## VIT_19s0014g01570 (RRM domain-containing protein) in Vitis vinifera

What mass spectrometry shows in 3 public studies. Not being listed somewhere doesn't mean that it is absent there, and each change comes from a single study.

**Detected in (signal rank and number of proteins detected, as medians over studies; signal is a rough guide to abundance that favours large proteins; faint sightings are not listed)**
• leaf petiole (Vitis vinifera with Grapevine red blotch virus); #480 of 4000 (1 study)
• leaf petiole; #620 of 3900 (1 study)
• berry mesocarp; #570 of 1400 (1 study)
• leaf; #760 of 2300 (1 study)
• berry skin (Vitis vinifera with Vitis berlandieri with Vitis riparia); #690 of 1000 (1 study)
• leaf (Vitis vinifera with Grapevine red blotch virus); #1200 of 2400 (1 study)
• young leaf (Vitis vinifera with Grapevine red blotch virus); #1300 of 2400 (1 study)
• young leaf; #1300 of 2400 (1 study)

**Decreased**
• veraison vs pre-veraison — berry mesocarp of Niagara Rosada grapevine — 4.6-fold (n=3)
• post-veraison vs pre-veraison — berry mesocarp of Niagara Rosada grapevine — 3.3-fold (n=3)